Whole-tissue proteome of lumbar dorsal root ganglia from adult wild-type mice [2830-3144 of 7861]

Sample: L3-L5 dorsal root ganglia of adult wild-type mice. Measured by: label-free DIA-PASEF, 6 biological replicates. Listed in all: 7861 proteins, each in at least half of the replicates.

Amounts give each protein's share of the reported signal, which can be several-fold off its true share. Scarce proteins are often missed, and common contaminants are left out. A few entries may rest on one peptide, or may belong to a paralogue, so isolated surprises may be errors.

  Lypla1 – Acyl-protein thioesterase 1; 51 ppm
  Dcakd – Dephospho-CoA kinase domain-containing protein; 51 ppm
  Isoc1 – Isochorismatase domain-containing protein 1; 51 ppm
  Snx18 – Sorting nexin-18; 51 ppm
  Clcn6 – H(+)/Cl(-) exchange transporter 6; 51 ppm
  Lancl2 – LanC-like protein 2; 51 ppm
  Zc2hc1a – Zinc finger C2HC domain-containing protein 1A; 51 ppm
  Lgals8 – Galectin-8; 51 ppm
  Cfb – Complement factor B; 51 ppm
  Parvb – Beta-parvin; 51 ppm
  Arih1 – E3 ubiquitin-protein ligase ARIH1; 51 ppm
  Iscu – Iron-sulfur cluster assembly enzyme ISCU; 51 ppm
  Birc6 – Dual E2 ubiquitin-conjugating enzyme/E3 ubiquitin-protein ligase BIRC6; 51 ppm
  Cbr2 – Carbonyl reductase [NADPH] 2; 51 ppm
  Suclg2 – Succinate--CoA ligase [GDP-forming] subunit beta, mitochondrial; 51 ppm
  Cpne2 – Copine-2; 51 ppm
  Map1lc3b – Microtubule-associated protein 1 light chain 3 beta; 50 ppm
  Tmem151a – Transmembrane protein 151A; 50 ppm
  Mpst – 3-mercaptopyruvate sulfurtransferase; 50 ppm
  Sbf1 – Myotubularin-related protein 5; 50 ppm
  Arhgef17 – Rho guanine nucleotide exchange factor 17; 50 ppm
  Stau1 – Double-stranded RNA-binding protein Staufen homolog 1; 50 ppm
  Golga2 – Golgin subfamily A member 2; 50 ppm
  Pip4k2c – Phosphatidylinositol 5-phosphate 4-kinase type-2 gamma; 50 ppm
  Dpep1 – Dipeptidase 1; 50 ppm
  Ddrgk1 – DDRGK domain-containing protein 1; 50 ppm
  Wdr81 – WD repeat-containing protein 81; 50 ppm
  Rock2 – Rho-associated protein kinase 2; 50 ppm
  Ak5 – Adenylate kinase isoenzyme 5; 50 ppm
  Rab23 – Ras-related protein Rab-23; 50 ppm
  Adam23 – Disintegrin and metalloproteinase domain-containing protein 23; 50 ppm
  Ankrd46 – Ankyrin repeat domain-containing protein 46; 50 ppm
  Alpl – Alkaline phosphatase, tissue-nonspecific isozyme; 50 ppm
  Luc7l3 – Luc7-like protein 3; 50 ppm
  Cpd – Carboxypeptidase D; 50 ppm
  Top2b – DNA topoisomerase 2-beta; 50 ppm
  Pi4k2a – Phosphatidylinositol 4-kinase type 2-alpha; 50 ppm
  Ccdc6 – Coiled-coil domain-containing protein 6; 50 ppm
  Gosr1 – Golgi SNAP receptor complex member 1; 50 ppm
  Gnal – Guanine nucleotide-binding protein G(olf) subunit alpha; 50 ppm
  Twf2 – Twinfilin-2; 50 ppm
  Hspa12b – Heat shock 70 kDa protein 12B; 50 ppm
  Gjb1 – Gap junction beta-1 protein; 50 ppm
  Abca8a/Abca9 – ABC-type organic anion transporter ABCA8A; 50 ppm
  Hecw1 – E3 ubiquitin-protein ligase HECW1; 50 ppm
  Nit2 – Omega-amidase NIT2; 50 ppm
  Ncs1 – Neuronal calcium sensor 1; 50 ppm
  Dnaja4 – DnaJ homolog subfamily A member 4; 50 ppm
  Uqcc1 – Ubiquinol-cytochrome c reductase complex assembly factor 1; 50 ppm
  Phtf1 – Protein PHTF1; 50 ppm, detected in 4 of 6
  Lpcat3 – Lysophospholipid acyltransferase 5; 50 ppm
  Psmb8 – Proteasome subunit beta type-8; 50 ppm
  Iah1 – Isoamyl acetate-hydrolyzing esterase 1 homolog; 49 ppm
  Serpinf2 – Alpha-2-antiplasmin; 49 ppm
  C2cd2l – Phospholipid transfer protein C2CD2L; 49 ppm
  Wdr77 – Methylosome protein WDR77; 49 ppm
  Csnk2a2 – Casein kinase II subunit alpha'; 49 ppm
  Cdkn1b – Cyclin-dependent kinase inhibitor 1B; 49 ppm
  Sf3a2 – Splicing factor 3A subunit 2; 49 ppm
  Sfxn5 – Sideroflexin-5; 49 ppm
  Nucb2 – Nucleobindin-2; 49 ppm
  Vps4a – Vacuolar protein sorting-associated protein 4A; 49 ppm
  Unc45a – Protein unc-45 homolog A; 49 ppm
  Fetub – Fetuin-B; 49 ppm
  Sf3b4 – Splicing factor 3B subunit 4; 49 ppm
  Cbx5 – Chromobox protein homolog 5; 49 ppm
  Abhd4 – (Lyso)-N-acylphosphatidylethanolamine lipase; 49 ppm
  Rbbp7 – Histone-binding protein RBBP7; 49 ppm
  Vps45 – Vacuolar protein sorting-associated protein 45; 49 ppm
  Cnpy4 – Protein canopy homolog 4; 49 ppm
  Hectd3 – E3 ubiquitin-protein ligase HECTD3; 49 ppm
  Galm – Galactose mutarotase; 49 ppm
  Pdcd4 – Programmed cell death protein 4; 49 ppm
  Necab1 – N-terminal EF-hand calcium-binding protein 1; 49 ppm
  Pgm3 – Phosphoacetylglucosamine mutase; 49 ppm
  Bicd1/Bicd2 – Protein bicaudal D homolog 1; 49 ppm
  Pgam5 – Serine/threonine-protein phosphatase PGAM5, mitochondrial; 49 ppm
  Itih4 – Inter alpha-trypsin inhibitor, heavy chain 4; 49 ppm
  Lpp – Lipoma-preferred partner homolog; 49 ppm
  Dnajb14 – DnaJ homolog subfamily B member 14; 49 ppm
  Tra2a – Transformer-2 protein homolog alpha; 49 ppm
  Ppfia3 – Liprin-alpha-3; 49 ppm
  Pon2 – Serum paraoxonase/arylesterase 2; 49 ppm
  Mtco1 – Cytochrome c oxidase subunit 1; 49 ppm
  Pdpr – Pyruvate dehydrogenase phosphatase regulatory subunit, mitochondrial; 49 ppm
  Msi2 – RNA-binding protein Musashi homolog 2; 49 ppm
  Jagn1 – Protein jagunal homolog 1; 49 ppm
  Syne2 – Nesprin-2; 49 ppm
  Sf3a1 – Splicing factor 3A subunit 1; 49 ppm
  Dpp8 – Dipeptidyl peptidase 8; 49 ppm
  Aig1 – Androgen-induced gene 1 protein; 48 ppm
  Yme1l1 – ATP-dependent zinc metalloprotease YME1L1; 48 ppm
  Chdh – Choline dehydrogenase, mitochondrial; 48 ppm
  Arpc5l – Actin-related protein 2/3 complex subunit 5-like protein; 48 ppm
  Ntrk2 – BDNF/NT-3 growth factors receptor; 48 ppm
  Kiaa0513 – Uncharacterized protein KIAA0513; 48 ppm
  Sh3glb1/Sh3glb2 – Endophilin-B1; 48 ppm
  Efemp1 – EGF-containing fibulin-like extracellular matrix protein 1; 48 ppm
  Ormdl3 – ORM1-like protein 3; 48 ppm, detected in 5 of 6
  Pafah1b3 – Platelet-activating factor acetylhydrolase IB subunit alpha1; 48 ppm
  Vps33b – Vacuolar protein sorting-associated protein 33B; 48 ppm
  Psme3 – Proteasome activator complex subunit 3; 48 ppm
  Mrpl28 – Large ribosomal subunit protein bL28m; 48 ppm
  Arhgef40 – Rho guanine nucleotide exchange factor 40; 48 ppm
  Cryzl1 – Quinone oxidoreductase-like protein 1; 48 ppm
  Sspn – Sarcospan; 48 ppm
  Jcad – Junctional cadherin 5-associated protein; 48 ppm
  Pgap1 – GPI inositol-deacylase; 48 ppm
  Mrps22 – Small ribosomal subunit protein mS22; 48 ppm
  Akr1b7/Akr1b8 – Aldo-keto reductase family 1 member B7; 48 ppm
  Calca; 48 ppm
  Rabif – Guanine nucleotide exchange factor MSS4; 48 ppm
  Ndufaf3 – NADH dehydrogenase [ubiquinone] 1 alpha subcomplex assembly factor 3; 48 ppm
  Zfpl1 – Zinc finger protein-like 1; 48 ppm
  Erbin – Erbin; 48 ppm
  Sh3pxd2b – SH3 and PX domain-containing protein 2B; 48 ppm
  Diras2 – GTP-binding protein Di-Ras2; 48 ppm
  Thnsl2 – Threonine synthase-like 2; 48 ppm
  Tacc1 – Transforming acidic coiled-coil-containing protein 1; 48 ppm
  Pcolce – Procollagen C-endopeptidase enhancer 1; 48 ppm
  Uck1 – Uridine-cytidine kinase 1; 48 ppm
  Dr1 – Protein Dr1; 48 ppm
  C1qc – Complement C1q subcomponent subunit C; 48 ppm
  Aldh5a1 – Succinate-semialdehyde dehydrogenase, mitochondrial; 48 ppm
  Ldlr – Low-density lipoprotein receptor; 48 ppm
  Lgalsl – Galectin-related protein; 48 ppm
  Camk1/Camk1d – Calcium/calmodulin-dependent protein kinase type 1; 48 ppm
  Vps51 – Vacuolar protein sorting-associated protein 51 homolog; 48 ppm
  Irs2 – Insulin receptor substrate 2; 48 ppm
  Tcerg1 – Transcription elongation regulator 1; 47 ppm
  Stxbp3 – Syntaxin-binding protein 3; 47 ppm
  Nme3 – Nucleoside diphosphate kinase 3; 47 ppm
  Abhd11 – sn-1-specific diacylglycerol lipase ABHD11; 47 ppm
  Clip4 – CAP-Gly domain-containing linker protein 4; 47 ppm
  Ppih – Peptidyl-prolyl cis-trans isomerase H; 47 ppm
  Hmgn2 – Non-histone chromosomal protein HMG-17; 47 ppm
  Larp4 – La-related protein 4; 47 ppm
  Rab8a – Ras-related protein Rab-8A; 47 ppm
  Pitrm1 – Presequence protease, mitochondrial; 47 ppm
  Ctsc – Dipeptidyl peptidase 1; 47 ppm
  Uchl3 – Ubiquitin carboxyl-terminal hydrolase isozyme L3; 47 ppm
  Golim4 – Golgi integral membrane protein 4; 47 ppm
  Ubl4a – Ubiquitin-like protein 4A; 47 ppm
  Fhip2a – FHF complex subunit HOOK interacting protein 2A; 47 ppm
  Optn – Optineurin; 47 ppm
  Wdr48 – WD repeat-containing protein 48; 47 ppm
  Wdfy3 – WD repeat and FYVE domain-containing protein 3; 47 ppm
  Ptp4a1/Ptp4a2 – Protein tyrosine phosphatase type IVA 1; 47 ppm
  Mrps31 – Small ribosomal subunit protein mS31; 47 ppm
  Adh1 – Alcohol dehydrogenase 1; 47 ppm
  Rab24 – Ras-related protein Rab-24; 47 ppm
  Pfdn2 – Prefoldin subunit 2; 47 ppm
  Exosc1 – Exosome complex component CSL4; 47 ppm
  Cybc1 – Cytochrome b-245 chaperone 1; 47 ppm
  Snx10 – Sorting nexin-10; 47 ppm
  Ppp1r18 – Phostensin; 47 ppm
  Tst – Thiosulfate sulfurtransferase; 47 ppm
  Exoc8 – Exocyst complex component 8; 47 ppm
  Itsn1 – Intersectin-1; 47 ppm
  Sdhd – Succinate dehydrogenase [ubiquinone] cytochrome b small subunit, mitochondrial; 47 ppm
  Coasy – Bifunctional coenzyme A synthase; 47 ppm
  Pigk – GPI-anchor transamidase; 47 ppm
  Wbp11 – WW domain-binding protein 11; 47 ppm
  Dpp10/Dpp6 – Inactive dipeptidyl peptidase 10; 47 ppm
  Sos1 – Son of sevenless homolog 1; 47 ppm
  Naa35 – N-alpha-acetyltransferase 35, NatC auxiliary subunit; 47 ppm
  Tmub1 – Transmembrane and ubiquitin-like domain-containing protein 1; 47 ppm
  Pum1 – Pumilio homolog 1; 47 ppm
  Ephx2 – Bifunctional epoxide hydrolase 2; 47 ppm
  Ssrp1 – FACT complex subunit SSRP1; 46 ppm
  Ece1 – Endothelin-converting enzyme 1; 46 ppm
  Gabarapl1 – Gamma-aminobutyric acid receptor-associated protein-like 1; 46 ppm
  Spta1 – Spectrin alpha chain, erythrocytic 1; 46 ppm
  Tprg1l – Tumor protein p63-regulated gene 1-like protein; 46 ppm
  Cops7b – COP9 signalosome complex subunit 7b; 46 ppm
  Ado – 2-aminoethanethiol dioxygenase; 46 ppm
  Mterf2 – Transcription termination factor 2, mitochondrial; 46 ppm
  Ggt5 – Glutathione hydrolase 5 proenzyme; 46 ppm
  Dnajc9 – DnaJ homolog subfamily C member 9; 46 ppm
  Cryl1 – Lambda-crystallin homolog; 46 ppm
  Tbc1d9b – TBC1 domain family member 9B; 46 ppm
  Asns – Asparagine synthetase [glutamine-hydrolyzing]; 46 ppm
  Smad2 – Mothers against decapentaplegic homolog 2; 46 ppm
  Srgap3 – SLIT-ROBO Rho GTPase-activating protein 3; 46 ppm
  Pip4p2 – Type 2 phosphatidylinositol 4,5-bisphosphate 4-phosphatase; 46 ppm
  Lmf1 – Lipase maturation factor 1; 46 ppm
  Cdc5l – Cell division cycle 5-like protein; 46 ppm
  Crocc – Rootletin; 46 ppm
  Mdp1 – Magnesium-dependent phosphatase 1; 46 ppm
  Nsun4; 46 ppm
  Otud6b – Deubiquitinase OTUD6B; 46 ppm
  Mettl14 – N(6)-adenosine-methyltransferase non-catalytic subunit METTL14; 46 ppm
  Crabp1 – Cellular retinoic acid-binding protein 1; 46 ppm
  Ubr2 – E3 ubiquitin-protein ligase UBR2; 46 ppm
  Sh3bgrl2 – SH3 domain-binding glutamic acid-rich-like protein 2; 46 ppm
  Bcap29 – B-cell receptor-associated protein 29; 46 ppm
  Rnf214 – RING finger protein 214; 46 ppm
  S100a1 – Protein S100-A1; 46 ppm
  Cmip – C-Maf-inducing protein; 46 ppm
  Xpnpep3 – Xaa-Pro aminopeptidase 3; 46 ppm
  Cwc15 – Spliceosome-associated protein CWC15 homolog; 46 ppm
  Pitpnb – Phosphatidylinositol transfer protein beta isoform; 46 ppm
  Mff – Mitochondrial fission factor; 46 ppm
  Golga1 – Golgin subfamily A member 1; 46 ppm
  Arap1 – Arf-GAP with Rho-GAP domain, ANK repeat and PH domain-containing protein 1; 46 ppm
  Slc66a2 – Solute carrier family 66 member 2; 46 ppm
  Carm1 – Histone-arginine methyltransferase CARM1; 46 ppm
  Dkc1 – H/ACA ribonucleoprotein complex subunit DKC1; 46 ppm
  Ctnnbl1 – Beta-catenin-like protein 1; 46 ppm
  Gmpr2 – GMP reductase 2; 46 ppm
  Ap3s2 – AP-3 complex subunit sigma-2; 46 ppm
  Hook2 – Protein Hook homolog 2; 46 ppm
  Gpr89 – Golgi pH regulator; 46 ppm
  Dnajc2 – DnaJ homolog subfamily C member 2; 46 ppm
  Dip2a – Disco-interacting protein 2 homolog A; 46 ppm
  Frmd6 – FERM domain-containing protein 6; 46 ppm
  Selenoo – Protein adenylyltransferase SelO, mitochondrial; 45 ppm
  Scg3 – Secretogranin-3; 45 ppm
  Dnaaf5 – Dynein axonemal assembly factor 5; 45 ppm
  Wasl – Actin nucleation-promoting factor WASL; 45 ppm
  Apip – Methylthioribulose-1-phosphate dehydratase; 45 ppm
  Fam120c – Constitutive coactivator of PPAR-gamma-like protein 2; 45 ppm
  Ccar1 – Cell division cycle and apoptosis regulator protein 1; 45 ppm
  Cd55 – Complement decay-accelerating factor, GPI-anchored; 45 ppm
  Sltm – SAFB-like transcription modulator; 45 ppm
  Akap8 – A-kinase anchor protein 8; 45 ppm
  Rundc3a – RUN domain-containing protein 3A; 45 ppm
  Dnah17 – Dynein axonemal heavy chain 17; 45 ppm, detected in 5 of 6
  Csad – Cysteine sulfinic acid decarboxylase; 45 ppm
  Fkbp15 – FK506-binding protein 15; 45 ppm
  Rabgap1 – Rab GTPase-activating protein 1; 45 ppm
  Ppp2r2d – Serine/threonine-protein phosphatase 2A 55 kDa regulatory subunit B delta isoform; 45 ppm
  Npepl1 – Probable aminopeptidase NPEPL1; 45 ppm
  Asb6 – Ankyrin repeat and SOCS box protein 6; 45 ppm
  Aarsd1 – Alanyl-tRNA editing protein Aarsd1; 45 ppm
  Sec11c – Signal peptidase complex catalytic subunit SEC11C; 45 ppm
  Npdc1 – Neural proliferation differentiation and control protein 1; 45 ppm
  Zc3h15 – Zinc finger CCCH domain-containing protein 15; 45 ppm
  Ctnna3 – Catenin alpha-3; 45 ppm
  Ids – Iduronate 2-sulfatase; 45 ppm
  C8a – Complement component C8 alpha chain; 45 ppm
  Ylpm1 – YLP motif-containing protein 1; 45 ppm
  Magi3 – Membrane-associated guanylate kinase, WW and PDZ domain-containing protein 3; 45 ppm
  Wdr37 – WD repeat-containing protein 37; 45 ppm
  Lgi1 – Leucine-rich glioma-inactivated protein 1; 45 ppm
  Cert1 – Ceramide transfer protein; 45 ppm
  Armh3 – Armadillo-like helical domain-containing protein 3; 45 ppm
  Plaat3 – Phospholipase A and acyltransferase 3; 45 ppm
  Dpp6 – A-type potassium channel modulatory protein DPP6; 45 ppm
  Pfdn1 – Prefoldin subunit 1; 45 ppm
  Cbl – E3 ubiquitin-protein ligase CBL; 45 ppm
  Ppp1r12a – Protein phosphatase 1 regulatory subunit 12A; 45 ppm
  Nol7 – U3 small nucleolar RNA-associated protein NOL7; 45 ppm
  Gna12 – Guanine nucleotide-binding protein subunit alpha-12; 45 ppm
  Zdhhc13/Zdhhc17 – Palmitoyltransferase ZDHHC13; 45 ppm
  Tomm20 – Mitochondrial import receptor subunit TOM20 homolog; 45 ppm, detected in 5 of 6
  Cpox – Oxygen-dependent coproporphyrinogen-III oxidase, mitochondrial; 45 ppm
  Ccdc22 – Coiled-coil domain-containing protein 22; 45 ppm
  Slc36a1 – Proton-coupled amino acid transporter 1; 45 ppm
  Pdia5 – Protein disulfide-isomerase A5; 45 ppm
  Plcg1 – 1-phosphatidylinositol 4,5-bisphosphate phosphodiesterase gamma-1; 45 ppm
  Phf5a – PHD finger-like domain-containing protein 5A; 45 ppm
  Slc12a7 – Solute carrier family 12 member 7; 45 ppm
  Polr2h – DNA-directed RNA polymerases I, II, and III subunit RPABC3; 45 ppm
  Cfap36 – Cilia- and flagella-associated protein 36; 45 ppm
  Ythdf2/Ythdf3 – YTH domain-containing family protein 2; 45 ppm
  Mturn – Maturin; 45 ppm
  C4b – Complement C4-B; 45 ppm
  Mrc2 – C-type mannose receptor 2; 45 ppm
  Prkag1 – 5'-AMP-activated protein kinase subunit gamma-1; 45 ppm
  Elmo1 – Engulfment and cell motility protein 1; 45 ppm
  Trappc4 – Trafficking protein particle complex subunit 4; 45 ppm
  Ccdc25 – Coiled-coil domain-containing protein 25; 44 ppm
  Dynlt1 – Dynein light chain Tctex-type 1; 44 ppm
  Cnpy3 – Protein canopy homolog 3; 44 ppm
  Ccdc124 – Coiled-coil domain-containing protein 124; 44 ppm
  Nudcd3 – NudC domain-containing protein 3; 44 ppm
  Stk4 – Serine/threonine-protein kinase 4; 44 ppm
  Vps28 – Vacuolar protein sorting-associated protein 28 homolog; 44 ppm
  Krtcap2 – Dolichyl-diphosphooligosaccharide--protein glycosyltransferase subunit KCP2; 44 ppm, detected in 4 of 6
  Sec23b – Protein transport protein Sec23B; 44 ppm
  Ptges2 – Prostaglandin E synthase 2; 44 ppm
  Washc2 – WASH complex subunit 2; 44 ppm
  Mrc1 – Macrophage mannose receptor 1; 44 ppm
  Prrc2a – Protein PRRC2A; 44 ppm
  Plcd1 – 1-phosphatidylinositol 4,5-bisphosphate phosphodiesterase delta-1; 44 ppm
  Ppfibp1 – Liprin-beta-1; 44 ppm
  Jak1 – Tyrosine-protein kinase JAK1; 44 ppm
  Cpe – Carboxypeptidase E; 44 ppm
  Ubtf – Nucleolar transcription factor 1; 44 ppm
  Nek6/Nek7 – Serine/threonine-protein kinase Nek6; 44 ppm
  Numbl – Numb-like protein; 44 ppm
  Aamdc – Mth938 domain-containing protein; 44 ppm
  Ppig – Peptidyl-prolyl cis-trans isomerase G; 44 ppm
  Vps36 – Vacuolar protein-sorting-associated protein 36; 44 ppm
  Ntm – Neurotrimin; 44 ppm
  Rap1gap – Rap1 GTPase-activating protein 1; 44 ppm
  Bphl – Serine hydrolase BPHL; 44 ppm
  Chd4 – Chromodomain-helicase-DNA-binding protein 4; 44 ppm
  Acad11 – Acyl-CoA dehydrogenase family member 11; 44 ppm
  Mtnd2; 44 ppm
  Fry – Protein furry homolog; 44 ppm
  Mrpl40 – Large ribosomal subunit protein mL40; 44 ppm
  Tmem11 – Transmembrane protein 11, mitochondrial; 44 ppm
  Sync – Syncoilin; 44 ppm
  Bscl2 – Seipin; 44 ppm
  Slc39a7 – Zinc transporter SLC39A7; 44 ppm
  Ltn1 – E3 ubiquitin-protein ligase listerin; 44 ppm
  Map2k2 – Dual specificity mitogen-activated protein kinase kinase 2; 44 ppm
  Ube3c – Ubiquitin-protein ligase E3C; 44 ppm
  Prpf3 – U4/U6 small nuclear ribonucleoprotein Prp3; 44 ppm
  Dock9 – Dedicator of cytokinesis protein 9; 44 ppm
  Aldh3b1 – Aldehyde dehydrogenase family 3 member B1; 44 ppm
  Pde6d – Retinal rod rhodopsin-sensitive cGMP 3',5'-cyclic phosphodiesterase subunit delta; 44 ppm
  Nemf – Ribosome quality control complex subunit NEMF; 44 ppm